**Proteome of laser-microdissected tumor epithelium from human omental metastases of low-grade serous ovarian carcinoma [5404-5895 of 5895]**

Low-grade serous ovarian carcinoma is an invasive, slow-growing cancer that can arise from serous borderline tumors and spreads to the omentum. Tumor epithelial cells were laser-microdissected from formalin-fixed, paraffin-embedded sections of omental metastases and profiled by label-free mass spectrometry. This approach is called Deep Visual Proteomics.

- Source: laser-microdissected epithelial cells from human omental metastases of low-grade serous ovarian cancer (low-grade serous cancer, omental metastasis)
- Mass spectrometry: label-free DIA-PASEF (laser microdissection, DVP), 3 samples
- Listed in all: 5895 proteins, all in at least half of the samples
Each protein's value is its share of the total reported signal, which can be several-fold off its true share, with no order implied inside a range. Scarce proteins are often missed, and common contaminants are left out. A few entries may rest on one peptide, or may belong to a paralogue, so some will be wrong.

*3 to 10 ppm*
gene	protein
ABCB8	Mitochondrial potassium channel ATP-binding subunit
ABCD4	Lysosomal cobalamin transporter ABCD4
ABHD4	(Lyso)-N-acylphosphatidylethanolamine lipase
ACBD5	Acyl-CoA-binding domain-containing protein 5
ACOX2	Peroxisomal acyl-coenzyme A oxidase 2
ADAMTS1	A disintegrin and metalloproteinase with thrombospondin motifs 1
ADGRG2	Adhesion G-protein coupled receptor G2
ADPGK	ADP-dependent glucokinase
ADSS1	Adenylosuccinate synthetase isozyme 1
AFG1L	AFG1-like ATPase
AGFG2	Arf-GAP domain and FG repeat-containing protein 2
AGPS	Alkyldihydroxyacetonephosphate synthase, peroxisomal
AHR	Aryl hydrocarbon receptor
AIG1	Androgen-induced gene 1 protein
AKAP8L	A-kinase anchor protein 8-like
ALG3	Dol-P-Man:Man(5)GlcNAc(2)-PP-Dol alpha-1,3-mannosyltransferase
ALKBH2	DNA oxidative demethylase ALKBH2
ANAPC4	Anaphase-promoting complex subunit 4
ANKRD13D	Ankyrin repeat domain-containing protein 13D
ANO10	Anoctamin-10
AP4S1	AP-4 complex subunit sigma-1
AP5B1	AP-5 complex subunit beta-1
APOBEC3G	DNA dC->dU-editing enzyme APOBEC-3G
ARFGEF3	Brefeldin A-inhibited guanine nucleotide-exchange protein 3
ARHGAP12	Rho GTPase-activating protein 12
ARHGAP44	Rho GTPase-activating protein 44
ARID4A	AT-rich interactive domain-containing protein 4A
ARL4C	ADP-ribosylation factor-like protein 4C
ATAT1	Alpha-tubulin N-acetyltransferase 1
ATF2	Cyclic AMP-dependent transcription factor ATF-2
ATG4C	Cysteine protease ATG4C
ATP6AP2	Renin receptor
ATP7A	Copper-transporting ATPase 1
ATPAF2	ATP synthase mitochondrial F1 complex assembly factor 2
BANP	Protein BANP
BAZ2A	Bromodomain adjacent to zinc finger domain protein 2A
BCAP29	B-cell receptor-associated protein 29
BCL9	B-cell CLL/lymphoma 9 protein
BCR	Breakpoint cluster region protein
BICD1	Protein bicaudal D homolog 1
BOLA1	BolA-like protein 1
BSPRY	B box and SPRY domain-containing protein
BTN3A3	Butyrophilin subfamily 3 member A3
C11orf52	Uncharacterized protein C11orf52
C1orf122	Uncharacterized protein C1orf122
C1orf174	UPF0688 protein C1orf174
C2	Complement C2
C2CD3	C2 domain-containing protein 3
C5	Complement C5
C5orf24	UPF0461 protein C5orf24
C6orf47	Uncharacterized protein C6orf47
C7	Complement component C7
CALHM2	Calcium homeostasis modulator protein 2
CCDC134	Coiled-coil domain-containing protein 134
CCDC186	Coiled-coil domain-containing protein 186
CCDC97	Coiled-coil domain-containing protein 97
CCDC9B	Coiled-coil domain-containing protein 9B
CCNH	Cyclin-H
CCNT1	Cyclin-T1
CD276	CD276 antigen
CD58	Lymphocyte function-associated antigen 3
CDC42EP4	Cdc42 effector protein 4
CDC42EP5	Cdc42 effector protein 5
CDH11	Cadherin-11
CDK13	Cyclin-dependent kinase 13
CDKAL1	Threonylcarbamoyladenosine tRNA methylthiotransferase
CDKN2A	Cyclin-dependent kinase inhibitor 2A
CFAP410	Cilia- and flagella-associated protein 410
CFH	Complement factor H
CHCHD1	Small ribosomal subunit protein mS37
CHD9NB	CHD9 neighbor protein
CHEK2	Serine/threonine-protein kinase Chk2
CIBAR1	CBY1-interacting BAR domain-containing protein 1
CIMAP1B	Ciliary microtubule associated protein 1B
CLGN	Calmegin
COA4	Cytochrome c oxidase assembly factor 4 homolog, mitochondrial
COBL	Protein cordon-bleu
COIL	Coilin
COL21A1	Collagen alpha-1(XXI) chain
COMMD10	COMM domain-containing protein 10
CRTC3	CREB-regulated transcription coactivator 3
CSRP2	Cysteine and glycine-rich protein 2
CST6	Cystatin-M
CSTF2T	Cleavage stimulation factor subunit 2 tau variant
CTNNAL1	Alpha-catulin
CTSA	Lysosomal protective protein
CTU2	Cytoplasmic tRNA 2-thiolation protein 2
CYP2U1	Cytochrome P450 2U1
DCLK1	Serine/threonine-protein kinase DCLK1
DCP1B	mRNA-decapping enzyme 1B
DDX55	ATP-dependent RNA helicase DDX55
DHPS	Deoxyhypusine synthase
DIPK2A	Divergent protein kinase domain 2A
DLG5	Disks large homolog 5
DMD	Dystrophin
DNAAF2	Protein kintoun
DNAH1	Dynein axonemal heavy chain 1
DNAJB4	DnaJ homolog subfamily B member 4
DNTTIP1	Deoxynucleotidyltransferase terminal-interacting protein 1
DOK7	Protein Dok-7
DPAGT1	UDP-N-acetylglucosamine--dolichyl-phosphate N-acetylglucosaminephosphotransferase
DPH2	2-(3-amino-3-carboxypropyl)histidine synthase subunit 2
DUSP11	RNA/RNP complex-1-interacting phosphatase
DYM	Dymeclin
ECSIT	Evolutionarily conserved signaling intermediate in Toll pathway, mitochondrial
EEF1A2	Elongation factor 1-alpha 2
EFR3A	Protein EFR3 homolog A
EHBP1L1	EH domain-binding protein 1-like protein 1
EHD3	EH domain-containing protein 3
EIF4E2	Eukaryotic translation initiation factor 4E type 2
ENPP1	Ectonucleotide pyrophosphatase/phosphodiesterase family member 1
EPB41L5	Band 4.1-like protein 5
EPC2/EPC1	Enhancer of polycomb homolog 2
EPHA2	Ephrin type-A receptor 2
EPHB3	Ephrin type-B receptor 3
EPN3	Epsin-3
EPS8	Epidermal growth factor receptor kinase substrate 8
ERBB3	Receptor tyrosine-protein kinase erbB-3
ERCC5	DNA excision repair protein ERCC-5
ESRRB	Steroid hormone receptor ERR2
EVA1A	Protein eva-1 homolog A
EYA3	Protein phosphatase EYA3
FAM107B	Protein FAM107B
FAM117B	Protein FAM117B
FAM177A1	Protein FAM177A1
FAM98A	Protein FAM98A
FASTKD5	FAST kinase domain-containing protein 5, mitochondrial
FBXW11	F-box/WD repeat-containing protein 11
FBXW8	F-box/WD repeat-containing protein 8
FCER1G	High affinity immunoglobulin epsilon receptor subunit gamma
FCHSD1	F-BAR and double SH3 domains protein 1
FERMT3	Fermitin family homolog 3
FIG4	Polyphosphoinositide phosphatase
FNBP1	Formin-binding protein 1
FOXJ1	Forkhead box protein J1
FRG1	Protein FRG1
FRYL	Protein furry homolog-like
GBP4	Guanylate-binding protein 4
GDPGP1	GDP-D-glucose phosphorylase 1
GET4	Golgi to ER traffic protein 4 homolog
GK	Glycerol kinase
GLRX	Glutaredoxin-1
GLUL	Glutamine synthetase
GNPNAT1	Glucosamine 6-phosphate N-acetyltransferase
GPATCH4	G patch domain-containing protein 4
GPC4	Glypican-4
GPSM1	G-protein-signaling modulator 1
GRAMD1A	Protein Aster-A
GRAMD2B	GRAM domain-containing protein 2B
GRID1	Glutamate receptor ionotropic, delta-1
GTF2E2	Transcription initiation factor IIE subunit beta
GUCY1B1	Guanylate cyclase soluble subunit beta-1
GXYLT1	Glucoside xylosyltransferase 1
HDAC4	Histone deacetylase 4
HIKESHI	Protein Hikeshi
HLTF	Helicase-like transcription factor
HMCES	Abasic site processing protein HMCES
HRH1	Histamine H1 receptor
HSD17B11	Estradiol 17-beta-dehydrogenase 11
HSPBAP1	HSPB1-associated protein 1
ICOSLG	ICOS ligand
IDO1	Indoleamine 2,3-dioxygenase 1
IFIT1	Antiviral innate immune response effector IFIT1
IFT20	Intraflagellar transport protein 20 homolog
IFT25	Intraflagellar transport protein 25 homolog
IFT70A	Intraflagellar transport protein 70A
IFT80	Intraflagellar transport protein 80 homolog
IGHV3-49	Immunoglobulin heavy variable 3-49
IGKV1-6/IGKV1-12/IGKV1-39/…	Immunoglobulin kappa variable 1-6
IGLV3-9/IGLV3-21	Immunoglobulin lambda variable 3-9
IKBKG	NF-kappa-B essential modulator
IMPDH1	Inosine-5'-monophosphate dehydrogenase 1
INTS15	Integrator complex subunit 15
ISCA1	Iron-sulfur cluster assembly 1 homolog, mitochondrial
ISG20	Interferon-stimulated gene 20 kDa protein
ITGB3	Integrin beta-3
ITGB8	Integrin beta-8
ITM2B	Integral membrane protein 2B
ITPR1	Inositol 1,4,5-trisphosphate-gated calcium channel ITPR1
JCHAIN	Immunoglobulin J chain
KIF3A	Kinesin-like protein KIF3A
KLF16	Krueppel-like factor 16
KRTCAP3	Keratinocyte-associated protein 3
LAGE3	EKC/KEOPS complex subunit LAGE3
LAMB1	Laminin subunit beta-1
LAMTOR2	Ragulator complex protein LAMTOR2
LGALSL	Galectin-related protein
LGR6	Leucine-rich repeat-containing G-protein coupled receptor 6
LIAT1	Protein LIAT1
LLPH	Protein LLP homolog
LPAR1	Lysophosphatidic acid receptor 1
LRCH3	DISP complex protein LRCH3
LYRM7	Complex III assembly factor LYRM7
LZTS2	Leucine zipper putative tumor suppressor 2
MACC1	Metastasis-associated in colon cancer protein 1
MAEA	E3 ubiquitin-protein transferase MAEA
MAIP1	m-AAA protease-interacting protein 1, mitochondrial
MAK16	Protein MAK16 homolog
MAML2	Mastermind-like protein 2
MAPK15	Mitogen-activated protein kinase 15
MARS2	Methionine--tRNA ligase, mitochondrial
MAU2	MAU2 chromatid cohesion factor homolog
MCRIP1	Mapk-regulated corepressor-interacting protein 1
MCUB	Calcium uniporter regulatory subunit MCUb, mitochondrial
MDH1B	Putative malate dehydrogenase 1B
MEAF6	Chromatin modification-related protein MEAF6
MEAK7	MTOR-associated protein MEAK7
MED20	Mediator of RNA polymerase II transcription subunit 20
MED22	Mediator of RNA polymerase II transcription subunit 22
MELTF	Melanotransferrin
METTL15	12S rRNA N(4)-cytidine methyltransferase METTL15
MEX3D	RNA-binding protein MEX3D
MFSD6	Major facilitator superfamily domain-containing protein 6
MGAT1	Alpha-1,3-mannosyl-glycoprotein 2-beta-N-acetylglucosaminyltransferase
MGAT2	Alpha-1,6-mannosyl-glycoprotein 2-beta-N-acetylglucosaminyltransferase
MGLL	Monoglyceride lipase
MICAL1	[F-actin]-monooxygenase MICAL1
MICAL2	[F-actin]-monooxygenase MICAL2
MINDY1	Ubiquitin carboxyl-terminal hydrolase MINDY-1
MKKS	Alternative protein MKKS
MKRN2	E3 ubiquitin-protein ligase makorin-2
MLST8	Target of rapamycin complex subunit LST8
MOB3A	MOB kinase activator 3A
MPDU1	Mannose-P-dolichol utilization defect 1 protein
MPZL1	Myelin protein zero-like protein 1
MRM3	rRNA methyltransferase 3, mitochondrial
MRPL32	Large ribosomal subunit protein bL32m
MRPL42	Large ribosomal subunit protein mL42
MSMO1	Methylsterol monooxygenase 1
MTMR1	Phosphatidylinositol-3-phosphate phosphatase MTMR1
MTMR14	Phosphatidylinositol-3,5-bisphosphate 3-phosphatase MTMR14
MTR	Methionine synthase
MYO10	Unconventional myosin-X
MYO3B	Myosin-IIIb
MYO5A	Unconventional myosin-Va
MZT2A	Mitotic-spindle organizing protein 2A
NAGLU	Alpha-N-acetylglucosaminidase
NDC1	Nucleoporin NDC1
NDE1	Nuclear distribution protein nudE homolog 1
NEDD1	Protein NEDD1
NF1	Neurofibromin
NF2	Merlin
NFATC2	Nuclear factor of activated T-cells, cytoplasmic 2
NFRKB	Nuclear factor related to kappa-B-binding protein
NHSL2	NHS-like protein 2
NIBAN1	Protein Niban 1
NOTCH3	Neurogenic locus notch homolog protein 3
NPHP1	Nephrocystin-1
NUDT6	Nucleoside diphosphate-linked moiety X motif 6
NUDT8	Mitochondrial coenzyme A diphosphatase NUDT8
NUP42	Nucleoporin NUP42
OLFML2A	Olfactomedin-like protein 2A
OMA1	Metalloendopeptidase OMA1, mitochondrial
ORC3	Origin recognition complex subunit 3
OSBPL2	Oxysterol-binding protein-related protein 2
OSCP1	Protein OSCP1
P4HTM	Transmembrane prolyl 4-hydroxylase
PALS1	Protein PALS1
PAN2	PAN2-PAN3 deadenylation complex catalytic subunit PAN2
PANK4	4'-phosphopantetheine phosphatase
PCNT	Pericentrin
PET117	Protein PET117 homolog, mitochondrial
PFDN4	Prefoldin subunit 4
PHF3	PHD finger protein 3
PHF8	Histone lysine demethylase PHF8
PIAS1	E3 SUMO-protein ligase PIAS1
PICK1	PRKCA-binding protein
PIGG	GPI ethanolamine phosphate transferase 2, catalytic subunit
PIGO	GPI ethanolamine phosphate transferase 3, catalytic subunit
PIK3C3	Phosphatidylinositol 3-kinase catalytic subunit type 3
PIK3R1	Phosphatidylinositol 3-kinase regulatory subunit alpha
PKD2	Polycystin-2
PLEKHF2	Pleckstrin homology domain-containing family F member 2
PLLP	Plasmolipin
PLXNA4	Plexin-A4
PMS2	Mismatch repair endonuclease PMS2
PNKD	Probable thioesterase PNKD
POC5	Centrosomal protein POC5
POLD3	DNA polymerase delta subunit 3
POLR2J/POLR2J2/POLR2J3	DNA-directed RNA polymerase II subunit RPB11-a
POLR3B	DNA-directed RNA polymerase III subunit RPC2
POLR3F	DNA-directed RNA polymerase III subunit RPC6
POMGNT1	Protein O-linked-mannose beta-1,2-N-acetylglucosaminyltransferase 1
PORCN	Protein-serine O-palmitoleoyltransferase porcupine
POU2F1	POU domain, class 2, transcription factor 1
PPP1R3G	Protein phosphatase 1 regulatory subunit 3G
PPP2R5C	Serine/threonine-protein phosphatase 2A 56 kDa regulatory subunit gamma isoform
PPP3CB	Serine/threonine-protein phosphatase 2B catalytic subunit beta isoform
PPTC7	Protein phosphatase PTC7 homolog
PRKACB	cAMP-dependent protein kinase catalytic subunit beta
PRODH	Proline dehydrogenase 1, mitochondrial
PSMG3	Proteasome assembly chaperone 3
PTCD1	Pentatricopeptide repeat-containing protein 1, mitochondrial
PTDSS1	Phosphatidylserine synthase 1
PTK2B	Protein-tyrosine kinase 2-beta
PTPMT1	Phosphatidylglycerophosphatase and protein-tyrosine phosphatase 1
PTPN9	Tyrosine-protein phosphatase non-receptor type 9
QSER1	Glutamine and serine-rich protein 1
RAB12	Ras-related protein Rab-12
RAB3A	Ras-related protein Rab-3A
RAB9A	Ras-related protein Rab-9A
RAP2A	Ras-related protein Rap-2a
RBSN	Rabenosyn-5
RECQL5	ATP-dependent DNA helicase Q5
REPIN1	DNA-binding protein REPIN1
RFX2	DNA-binding protein RFX2
RGS12	Regulator of G-protein signaling 12
RHPN2	Rhophilin-2
RMC1	Regulator of MON1-CCZ1 complex
RMND1	Required for meiotic nuclear division protein 1 homolog
ROBO1	Roundabout homolog 1
RPAP1	RNA polymerase II-associated protein 1
RPP25	Ribonuclease P protein subunit p25
RPS6KB2	Ribosomal protein S6 kinase beta-2
RREB1	Ras-responsive element-binding protein 1
RRM2	Ribonucleoside-diphosphate reductase subunit M2
RSL24D1	Probable ribosome biogenesis protein RLP24
RSRC2	Arginine/serine-rich coiled-coil protein 2
RUNDC1	RUN domain-containing protein 1
SBF1	Myotubularin-related protein 5
SBF2	Myotubularin-related protein 13
SCRN3	Secernin-3
SDCBP2	Syntenin-2
SDHAF2	Succinate dehydrogenase assembly factor 2, mitochondrial
SEMA3B	Semaphorin-3B
SEMA4B	Semaphorin-4B
SERPINA5	Plasma serine protease inhibitor
SERPINA7	Thyroxine-binding globulin
SGSM3	Small G protein signaling modulator 3
SH3PXD2A	SH3 and PX domain-containing protein 2A
SLC18B1	MFS-type transporter SLC18B1
SLC20A2	Sodium-dependent phosphate transporter 2
SLC26A2	Sulfate transporter
SLC30A5	Proton-coupled zinc antiporter SLC30A5
SLC30A6	Zinc transporter 6
SLC39A14	Metal cation symporter ZIP14
SLC44A4	Choline transporter-like protein 4
SLC48A1	Heme transporter HRG1
SLC4A7	Sodium bicarbonate cotransporter 3
SLC7A1	High affinity cationic amino acid transporter 1
SMARCD3	SWI/SNF-related matrix-associated actin-dependent regulator of chromatin subfamily D member 3
SMC4	Structural maintenance of chromosomes protein 4
SMC6	Structural maintenance of chromosomes protein 6
SNX7	Sorting nexin-7
SOAT1	Sterol O-acyltransferase 1
SPPL2A	Signal peptide peptidase-like 2A
SPRY4	Protein sprouty homolog 4
SRXN1	Sulfiredoxin-1
ST6GALNAC5	Alpha-N-acetylgalactosaminide alpha-2,6-sialyltransferase 5
STAP2	Signal-transducing adaptor protein 2
STARD7	StAR-related lipid transfer protein 7, mitochondrial
STAU2	Double-stranded RNA-binding protein Staufen homolog 2
STK3	Serine/threonine-protein kinase 3
STX3	Syntaxin-3
TAF4	Transcription initiation factor TFIID subunit 4
TBC1D1	TBC1 domain family member 1
TBC1D8	TBC1 domain family member 8
TCTN2	Tectonic-2
TCTN3	Tectonic-3
TDP1	Tyrosyl-DNA phosphodiesterase 1
THTPA	Thiamine-triphosphatase
TM4SF1	Transmembrane 4 L6 family member 1
TMEM106B	Transmembrane protein 106B
TMEM47	Transmembrane protein 47
TOMM22	Mitochondrial import receptor subunit TOM22 homolog
TOP2A	DNA topoisomerase 2-alpha
TPGS1	Tubulin polyglutamylase complex subunit 1
TRAF3IP1	TRAF3-interacting protein 1
TRAPPC11	Trafficking protein particle complex subunit 11
TREX1	Three-prime repair exonuclease 1
TRIM3	Tripartite motif-containing protein 3
TRIM32	E3 ubiquitin-protein ligase TRIM32
TSPYL1	Testis-specific Y-encoded-like protein 1
TTC8	Tetratricopeptide repeat protein 8
TTC9	Tetratricopeptide repeat protein 9A
TUBGCP4	Gamma-tubulin complex component 4
TUBGCP6	Gamma-tubulin complex component 6
TXNDC9	Thioredoxin domain-containing protein 9
UBE2R2	Ubiquitin-conjugating enzyme E2 R2
UHRF1	E3 ubiquitin-protein ligase UHRF1
UIMC1	BRCA1-A complex subunit RAP80
UPF3A	Regulator of nonsense transcripts 3A
UPF3B	Regulator of nonsense transcripts 3B
USP28	Ubiquitin carboxyl-terminal hydrolase 28
USP6NL	USP6 N-terminal-like protein
VBP1	Prefoldin subunit 3
VPS13A	Intermembrane lipid transfer protein VPS13A
VPS37B	Vacuolar protein sorting-associated protein 37B
VPS37C	Vacuolar protein sorting-associated protein 37C
VWA1	von Willebrand factor A domain-containing protein 1
WASF3	Actin-binding protein WASF3
WDHD1	WD repeat and HMG-box DNA-binding protein 1
WDR19	WD repeat-containing protein 19
WDR59	GATOR2 complex protein WDR59
WWOX	WW domain-containing oxidoreductase
YIF1B	Protein YIF1B
YIPF3	Protein YIPF3
YIPF5	Protein YIPF5
ZC3H6	Zinc finger CCCH domain-containing protein 6
ZDHHC20	Palmitoyltransferase ZDHHC20
ZFY/ZFX	Zinc finger Y-chromosomal protein
ZFYVE16	Zinc finger FYVE domain-containing protein 16
ZGPAT	Zinc finger CCCH-type with G patch domain-containing protein
ZNF414	Zinc finger protein 414
ZNF574	Zinc finger protein 574
ZNF592	Zinc finger protein 592
ZNF688	Zinc finger protein 688
ZNRD2	Protein ZNRD2
ZSWIM8	Zinc finger SWIM domain-containing protein 8

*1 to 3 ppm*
symbol	protein name
ABCA13	ATP-binding cassette sub-family A member 13
AKAP1	A-kinase anchor protein 1, mitochondrial
ANGEL2	Protein angel homolog 2
ANKRD17	Ankyrin repeat domain-containing protein 17
ARB2A	Cotranscriptional regulator ARB2A
ARHGEF18	Rho guanine nucleotide exchange factor 18
ARHGEF37	Rho guanine nucleotide exchange factor 37
ARMC5	Armadillo repeat-containing protein 5
AS3MT	Arsenite methyltransferase
BCAS3	BCAS3 microtubule associated cell migration factor
C19orf47	Uncharacterized protein C19orf47
CACTIN	Splicing factor Cactin
CAPN8	Isoform of A6NHC0, Calpain-8
CCDC91	Coiled-coil domain-containing protein 91
CCN1	CCN family member 1
CDH13	Cadherin-13
CEP170	Centrosomal protein of 170 kDa
CEP89	Centrosomal protein of 89 kDa
DLG4	Disks large homolog 4
DNAJC21	DnaJ homolog subfamily C member 21
DOCK4	Dedicator of cytokinesis protein 4
EPB41	Protein 4.1
EXOG	Nuclease EXOG, mitochondrial
FOXP1	Forkhead box protein P1
GLMN	Glomulin
HDAC10	Polyamine deacetylase HDAC10
HEATR6	HEAT repeat-containing protein 6
HECTD4	Probable E3 ubiquitin-protein ligase HECTD4
IRF5	Interferon regulatory factor 5
KATNB1	Katanin p80 WD40 repeat-containing subunit B1
KDM5B	Lysine-specific demethylase 5B
KLF13	Krueppel-like factor 13
LIMS2	LIM and senescent cell antigen-like-containing domain protein 2
LMBRD1	Lysosomal cobalamin transport escort protein LMBD1
MAP4K3	Mitogen-activated protein kinase kinase kinase kinase 3
MLPH	Melanophilin
MTARC1	Mitochondrial amidoxime-reducing component 1
MYO1F	Unconventional myosin-If
NEBL	Nebulette
NOA1	Nitric oxide-associated protein 1
NPHP4	Nephrocystin-4
NR2C2AP	Nuclear receptor 2C2-associated protein
OCC1	Overexpressed in colon carcinoma 1 protein
OXSM	3-oxoacyl-[acyl-carrier-protein] synthase, mitochondrial
P3H4	Endoplasmic reticulum protein SC65
PDE4D	3',5'-cyclic-AMP phosphodiesterase 4D
PLCB4	1-phosphatidylinositol 4,5-bisphosphate phosphodiesterase beta-4
PLEKHG4B	Pleckstrin homology domain-containing family G member 4B
PLSCR4	Phospholipid scramblase 4
RELB	Transcription factor RelB
RINT1	RAD50-interacting protein 1
ROR1	Inactive tyrosine-protein kinase transmembrane receptor ROR1
SCAPER	S phase cyclin A-associated protein in the endoplasmic reticulum
SCYL3	Protein-associating with the carboxyl-terminal domain of ezrin
SDF4	45 kDa calcium-binding protein
SDSL	Serine dehydratase-like
SMG9	Nonsense-mediated mRNA decay factor SMG9
SMIM1	Small integral membrane protein 1
SNRPF	Small nuclear ribonucleoprotein F
SNX14	Sorting nexin-14
SPATA33	Spermatogenesis-associated protein 33
SRP19	Signal recognition particle 19 kDa protein
STK38L	Serine/threonine-protein kinase 38-like
TBC1D20	TBC1 domain family member 20
TFAP4	Transcription factor AP-4
TIMM10B	Mitochondrial import inner membrane translocase subunit Tim10 B
TLCD1	TLC domain-containing protein 1
TNIP1	TNFAIP3-interacting protein 1
TNRC6B	Trinucleotide repeat-containing gene 6B protein
TOP3B	DNA topoisomerase 3-beta-1
TTC33	Tetratricopeptide repeat protein 33
UEVLD	Ubiquitin-conjugating enzyme E2 variant 3
USP43	Ubiquitin carboxyl-terminal hydrolase 43
WASHC3	WASH complex subunit 3
WHR1	Winged helix repair factor 1
ZNF217	Zinc finger protein 217
ZNF280D	Zinc finger protein 280D

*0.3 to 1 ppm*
symbol	description
ANO9	Anoctamin-9
CYRIA	CYFIP-related Rac1 interactor A
NCOA6	Nuclear receptor coactivator 6
S1PR2	Sphingosine 1-phosphate receptor 2
TXNRD3	Thioredoxin reductase 3
ZNF600	Zinc finger protein 600